# PI 35:2

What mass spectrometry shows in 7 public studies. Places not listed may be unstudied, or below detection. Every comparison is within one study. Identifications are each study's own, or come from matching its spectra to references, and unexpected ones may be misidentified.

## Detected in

  kidney (Mus musculus): 3 studies
  head (Drosophila melanogaster): 1 study
  blood serum (Homo sapiens): 1 study
  blood plasma (Homo sapiens): 1 study
  adrenal gland (Mus musculus): 1 study
  brown adipose tissue (Mus musculus): 1 study
  ear skin (Mus musculus): 1 study
  liver (Mus musculus): 1 study
  small intestine (Mus musculus): 1 study
  blood plasma (Mus musculus): 1 study
  retina (Mus musculus): 1 study
  sciatic nerve (Mus musculus): 1 study
  heart (Mus musculus): 1 study